Title: Tb927.4.2000 ruvB-like DNA helicase, putative in Trypanosoma brucei

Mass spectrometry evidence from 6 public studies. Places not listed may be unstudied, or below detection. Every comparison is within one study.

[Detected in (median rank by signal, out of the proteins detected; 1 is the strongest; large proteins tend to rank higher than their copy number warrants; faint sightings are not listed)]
  cultured cells  no. 420 of 3700 (4 studies, 260 to 470)
  bloodstream form  no. 450 of 3900 (1 study)

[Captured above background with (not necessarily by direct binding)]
  CARP3-BirA* proximity labelling vs control, in streptavidin pull-downs from Trypanosoma brucei bloodstream forms: 4.4x (n=3)
  eYFP-MVP1 pull-down vs untagged parental control, Brij-36 low salt, in anti-GFP pull-downs from procyclic-form Trypanosoma brucei brucei cells: 2.1x (n=3)